**HSPH1 (Heat shock protein 105 kDa) in Macaca mulatta [F6Y7D1]**

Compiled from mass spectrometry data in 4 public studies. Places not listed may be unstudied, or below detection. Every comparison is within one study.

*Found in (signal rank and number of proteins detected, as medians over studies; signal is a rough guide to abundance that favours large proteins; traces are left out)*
• hippocampus [#460 of 5800 (1 study)]
• frontal pole [#510 of 6000 (1 study)]
• supramarginal gyrus [#530 of 6200 (1 study)]
• hypothalamus [#540 of 6100 (1 study)]
• superior temporal gyrus [#650 of 6000 (1 study)]
• entorhinal cortex [#350 of 1300 (1 study)]
• primary visual cortex [#480 of 1200 (1 study)]
• dorsolateral prefrontal cortex [#500 of 1100 (1 study)]
• pituitary gland [#1400 of 7200 (1 study)]
• seminal plasma [#700 of 1600 (1 study)]
• thymus [#1500 of 6800 (1 study)]
• duodenum [#1500 of 5900 (1 study)]
• adrenal gland [#1900 of 7100 (1 study)]
• stomach [#1900 of 6600 (1 study)]
• cecum [#1900 of 6500 (1 study)]
• spleen [#1900 of 6400 (1 study)]
• fallopian tube [#1900 of 6400 (1 study)]
• ileocecum [#1900 of 5300 (1 study)]
• femoral vein [#1500 of 3300 (1 study)]
• aortic arch [#1900 of 4800 (1 study)]
• carotid artery [#2000 of 4500 (1 study)]
• lung [#2600 of 6200 (1 study)]
• thyroid gland [#2300 of 5000 (1 study)]
• uterus [#2300 of 4800 (1 study)]
• skin of back [#2500 of 5300 (1 study)]
• liver [#2600 of 4900 (1 study)]
• ovary [#2600 of 4400 (1 study)]
• femoral artery [#2300 of 3500 (1 study)]
• kidney [#3400 of 5900 (1 study)]
• pancreas [#3400 of 5300 (1 study)]

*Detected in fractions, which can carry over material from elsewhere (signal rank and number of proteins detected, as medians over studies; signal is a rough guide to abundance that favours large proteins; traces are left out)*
• prefrontal cortex, heat-stable fraction [#350 of 1200 (1 study)]